**arg-3 (Carbamoyl phosphate synthase arginine-specific large chain, mitochondrial), Neurospora crassa [Q7SH52]**

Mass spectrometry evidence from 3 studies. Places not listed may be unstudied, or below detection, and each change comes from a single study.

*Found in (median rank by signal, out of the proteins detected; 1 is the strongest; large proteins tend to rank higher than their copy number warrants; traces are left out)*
- mycelium  #40 of 3600 (1 study)
- conidia  #71 of 3600 (1 study)
- cultured cells  #93 of 3200 (2 studies, 63 to 120)